== Toxoplasma gondii TGGT1_297430 Chromatin target of PRMT1 protein C-terminal domain-containing protein ==

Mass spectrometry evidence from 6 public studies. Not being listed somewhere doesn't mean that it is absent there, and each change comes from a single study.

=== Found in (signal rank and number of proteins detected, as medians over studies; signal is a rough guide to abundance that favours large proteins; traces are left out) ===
• cultured cells — rank 400 of 2600 (1 study)
• tachyzoites — rank 540 of 4400 (3 studies, 450 to 1200)

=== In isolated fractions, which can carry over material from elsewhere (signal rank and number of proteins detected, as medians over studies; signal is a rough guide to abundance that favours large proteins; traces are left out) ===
• tachyzoites, vesicle-depleted supernatant — rank 130 of 510 (1 study)

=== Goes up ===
• cultured human cells; Toxoplasma gondii infection vs uninfected: quantified only in infected (n=6)